== Armadillo repeat containing 6 (ARMC6), Chlorocebus sabaeus [A0A0D9QYV4] ==

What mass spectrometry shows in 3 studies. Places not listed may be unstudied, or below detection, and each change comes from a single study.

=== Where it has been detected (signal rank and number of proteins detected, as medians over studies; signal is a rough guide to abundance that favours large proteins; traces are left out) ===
* Vero E6 cells (Chlorocebus sabaeus with Severe acute respiratory syndrome coronavirus 2)  no. 2600 of 5300 (2 studies, 2500 to 2700)
* Vero E6 cells  no. 2900 of 6100 (1 study)
* COS-7 cells  no. 3500 of 7900 (1 study)